Sparus aurata Angiotensin 1-10 (agt)

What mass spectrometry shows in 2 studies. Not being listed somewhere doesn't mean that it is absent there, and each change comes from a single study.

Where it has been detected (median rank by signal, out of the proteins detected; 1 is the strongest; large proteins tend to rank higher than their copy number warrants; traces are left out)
• skin mucus: #1800 of 3000 (1 study)

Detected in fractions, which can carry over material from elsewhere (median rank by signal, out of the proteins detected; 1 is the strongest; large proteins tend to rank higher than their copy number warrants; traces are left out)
• blood plasma, depleted of abundant proteins: #29 of 210 (1 study)
• blood plasma, depleted of abundant proteins (Sparus aurata with Sparicotyle chrysophrii): #29 of 210 (1 study)